Cer 17:0;O2/26:1

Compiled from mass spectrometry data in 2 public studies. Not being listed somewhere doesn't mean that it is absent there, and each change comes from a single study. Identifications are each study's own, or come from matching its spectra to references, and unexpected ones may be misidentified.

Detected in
- whole body (Haemonchus contortus)	1 study
- liver (Mus musculus)	1 study
- brain (Mus musculus)	1 study